# Mus musculus Rmnd5a E3 ubiquitin-protein ligase RMND5A

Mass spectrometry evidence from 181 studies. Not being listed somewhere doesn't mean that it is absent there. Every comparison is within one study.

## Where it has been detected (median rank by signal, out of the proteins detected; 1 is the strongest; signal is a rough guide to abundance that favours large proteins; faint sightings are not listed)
• mini-oocytes | #1400 of 6000 (1 study)
• reticulocytes | #1300 of 2500 (1 study)
• full-grown oocytes | #1800 of 4200 (1 study)
• NSC-34 cells | #2300 of 6300 (1 study)
• naive CD4+ T cells | #2100 of 4500 (1 study)
• N9 microglia | #2700 of 6300 (1 study)
• heart left ventricle | #2500 of 5000 (1 study)
• Hepa 1-6 cells | #2900 of 6100 (2 studies, 1400 to 4500)
• lymph node T cells | #3200 of 7000 (1 study)
• quadriceps muscle | #2400 of 4000 (1 study)
• midbrain | #2800 of 5100 (1 study)
• hippocampal neurons | #3300 of 7300 (2 studies, 2200 to 4500)
• glomeruli | #3900 of 9700 (1 study)
• pancreatic epithelial cells | #2900 of 5400 (1 study)
• bone marrow monocytes | #2600 of 4100 (1 study)
• striatum | #3200 of 6500 (3 studies, 2600 to 3800)
• soleus muscle | #2800 of 4800 (1 study)
• B16 cells | #3000 of 5600 (1 study)
• nucleus pulposus | #2700 of 4300 (1 study)
• Th2 cells | #3600 of 7200 (2 studies, 2400 to 4700)
• round spermatids | #3300 of 6100 (2 studies, 3200 to 3400)
• LLC cells | #3200 of 5500 (1 study)
• Hoxb8-derived macrophages | #3100 of 5100 (2 studies, 2900 to 3200)
• CD4+ T cells | #3600 of 7200 (4 studies, 3000 to 5100)
• activated CD4+ T cells | #3000 of 4800 (1 study)
• cortical astrocytes | #3500 of 6500 (1 study)
• neural progenitor cells | #3500 of 6300 (1 study)
• MutuDC cells | #3500 of 6400 (1 study)
• hippocampus | #3600 of 6600 (8 studies, middle half 3200 to 4300)
• B cells | #3800 of 7500 (1 study)
• astrocytes | #3600 of 6800 (2 studies, 2500 to 4800)
• heart | #3600 of 6500 (2 studies, 2600 to 4600)
• primary neurons | #4400 of 9200 (1 study)
• activated splenocytes | #3300 of 5000 (1 study)
• primary myoblasts | #3600 of 6000 (1 study)
• thymus | #4100 of 7900 (2 studies, 3800 to 4500)
• prefrontal cortex | #3700 of 6200 (1 study)
• hypothalamus | #3600 of 6000 (1 study)
• thalamus | #4400 of 8800 (1 study)
• retinal progenitor cells | #3200 of 4700 (1 study)
• iKras PDAC cells | #3400 of 5100 (1 study)
• B16-F10 cells | #4100 of 7400 (1 study)
• thoracic aorta | #4200 of 7900 (1 study)
• bone marrow-derived macrophages | #3800 of 6400 (4 studies, 2800 to 4300)
• posterior presomitic mesoderm | #4100 of 7400 (1 study)
• anterior presomitic mesoderm | #4100 of 7500 (1 study)
• blood progenitor cells | #4300 of 8300 (1 study)
• cerebral cortex | #4000 of 7000 (5 studies, 2800 to 4300)
• MIN6 cells | #4300 of 8300 (1 study)
• microglia | #3900 of 6700 (6 studies, 3100 to 5200)
• neocortex | #3500 of 5100 (1 study)
• IMG microglial cells | #4200 of 7700 (2 studies, 4200 to 4300)
• somites | #4200 of 7500 (1 study)
• T cells | #4200 of 7400 (1 study)
• nucleus accumbens | #3600 of 5400 (1 study)
• spinal cord macrophages | #4500 of 8400 (1 study)
• colon epithelium (Mus musculus with Citrobacter rodentium) | #3900 of 6300 (1 study)
• hepatoma cells | #4600 of 8600 (1 study)
• Ba/F3 cells | #3800 of 5700 (1 study)
• BV-2 cells | #4200 of 7100 (2 studies)
• cerebellum | #4100 of 6700 (2 studies, 3700 to 4500)
• liver | #4100 of 6700 (18 studies, middle half 3500 to 4600)
• lung adenocarcinoma cells | #3700 of 5500 (1 study)
• Neuro-2a cells | #4300 of 7200 (2 studies, 4100 to 4500)
• spermatogonia | #4300 of 7300 (1 study)
• retina | #4300 of 6900 (2 studies, 4200 to 4400)
• spleen | #4700 of 8200 (6 studies, 3800 to 5700)
• C2C12 cells | #4400 of 7200 (1 study)
• preosteoclasts | #3900 of 5600 (1 study)
• embryonic fibroblasts | #4400 of 6900 (5 studies, 3800 to 5100)
• peritoneal macrophages | #4300 of 6800 (1 study)
• testis | #5000 of 8900 (2 studies, 4700 to 5300)
• gonadal white adipocytes | #4600 of 7600 (1 study)
• CD8+ T cells | #4400 of 6800 (7 studies, 3400 to 5200)
• brain | #4400 of 6700 (17 studies, middle half 3600 to 4700)
• E0771 cells | #4200 of 6000 (1 study)
• ML-1 cells | #4500 of 7000 (1 study)
• embryonic stem cells | #4600 of 7200 (7 studies, 2100 to 5000)
• cultured microglia | #4600 of 7000 (1 study)
• liver sinusoidal endothelial cells | #4400 of 6500 (1 study)
• embryo head | #4700 of 7400 (1 study)
• lung | #4900 of 7900 (5 studies, 3500 to 6200)
• bone marrow inflammatory monocytes | #4500 of 6700 (1 study)
• podocytes | #4800 of 7400 (1 study)
• muscle stem cells | #4600 of 6900 (1 study)
• small intestine | #4700 of 6900 (1 study)
• bone marrow | #5000 of 7600 (2 studies, 4100 to 5800)
• spermatocytes | #4800 of 7000 (1 study)
• lung fibroblasts | #4900 of 7100 (1 study)
• colon epithelial cells | #5000 of 7300 (2 studies, 4600 to 5300)
• fibroblasts | #5200 of 7900 (1 study)
• subcutaneous adipose tissue | #5500 of 8700 (1 study)
• pancreatic cancer cells | #5000 of 7100 (1 study)
• dorsal root ganglion | #5300 of 7900 (3 studies, 3500 to 6300)
• cortical neurons | #5300 of 7700 (2 studies, 4800 to 5800)
• visceral adipose tissue | #5700 of 8700 (1 study)
• spinal cord stem cell cultures | #5400 of 7700 (1 study)
• pancreatic islets | #5700 of 8500 (2 studies, 5600 to 5800)
• intestine | #5600 of 8000 (1 study)
• kidney | #5700 of 8200 (3 studies, 5100 to 6600)

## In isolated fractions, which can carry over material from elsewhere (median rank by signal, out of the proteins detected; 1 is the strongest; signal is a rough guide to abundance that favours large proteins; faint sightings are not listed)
• C2C12 cells, nucleus | #1300 of 5800 (1 study)
• brain microvessels, microvascular fragments | #2500 of 9100 (1 study)

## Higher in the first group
• activated vs naive [primary B cells from mouse lymph nodes]: 3.1-fold (n=3)
• anti-IgM (40 h) vs naive [B cells purified from lymph nodes of adult C57BL/6 mice]: 2-fold (n=3)
• anti-IgM + anti-CD40 (40 h) vs naive [B cells purified from lymph nodes of adult C57BL/6 mice]: 1.5-fold (n=3)
• CD3/CD28 stimulation for 48 h vs not stimulated, Foxk1 knockout [CD8+ T cells from wild-type mice]: 1.6-fold (n=4)
• DSS colitis day 38 vs healthy [decellularized extracellular matrix of colon from mice]: quantified only in DSS day 38 (n=5)
• 48 h of epiblast-like cell induction vs untreated [mouse embryonic stem cells (E14TG2a) differentiated towards epiblast-like cells]: 1.8-fold (n=4)
• 2iL to serum/LIF for 1 day vs 2iL [mouse E14Tg2a embryonic stem cells]: 2-fold (n=3)
• 2iL to serum/LIF for 3 days vs 2iL [mouse E14Tg2a embryonic stem cells]: 1.6-fold (n=3)
• LPS (6 h) vs untreated, in MARCKS knockout cells [immortalized mouse macrophages with CRISPR MARCKS knockout]: 2.3-fold (n=3)
• high-fat diet-induced obesity vs chow-fed control [inguinal white adipose tissue of adult male C57BL/6J mice]: 2-fold (n=5)
• 4F mini-oocytes (day 21) vs in vivo fully grown oocytes [oocyte-like cells (mini-oocytes) induced in culture from mouse embryonic stem cells vs fully grown oocytes collected from ovaries of mice]: 1.8-fold (n=3)
• Ap2m1 knockout (tamoxifen) vs wild type (ethanol) [cultured neural progenitor cells from embryonic mouse telencephalon (Ap2m1 lox/lox CAG-Cre-ER) at day in vitro 3]: quantified only in AP-2 KO (n=3)
• postnatal day 5 vs day 2 [oocytes isolated from mouse ovaries]: 2.4-fold (n=6)
• zygotene vs leptotene spermatocytes [sorted male germ cells from mouse testis]: 2.4-fold (n=3)

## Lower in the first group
• leukemia with heterozygous mutant IL7R vs control pro/pre-B cells [sorted CD45-intermediate B220-intermediate IgM-negative pro- and pre-B cell precursors from bone marrow of mice]: 1.7-fold (n=3)
• Clpp knockout vs control, both with non-targeting siRNA [immortalized mouse embryonic fibroblasts]: quantified only in control (n=3)
• mTOR inhibitor (48 h) vs untreated [mouse E14 embryonic stem cells]: 1.6-fold (n=3)
• LPS (24 h) vs untreated, in wild type cells [immortalized adult-derived mouse microglial (IMG) cells]: 1.6-fold (n=3)
• Mycobacterium tuberculosis infection (MOI 5, 24 h) vs uninfected [J774.2 mouse macrophage cells]: 1.7-fold (n=3)
• IgE and IL-4 vs untreated [cultured primary mouse mast cells]: 1.8-fold (n=4)
• postnatal day 15 vs day 10 [oocytes isolated from mouse ovaries]: 2.6-fold (n=6)
• Maea conditional knockout (Vav1-Cre) vs wild type [sorted blood reticulocytes of mice]: 3.8-fold (n=2)

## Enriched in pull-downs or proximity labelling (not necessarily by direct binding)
• IRSp53-GFP pull-down vs GFP alone, both untreated [anti-GFP pull-downs from mouse CAD cells]: quantified only in IRSp53 untreated (n=5)
• 10 µM sterculic acid vs vehicle, both after 100 ng/mL LPS for 24 h [streptavidin pull-downs of biotin-tetrazine clicked proteins from mouse DC2.4 dendritic cells]: 2.1-fold (n=3)

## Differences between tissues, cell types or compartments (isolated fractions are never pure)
• nucleus vs cytosol [mouse neural stem cells]: 2-fold lower (n=4)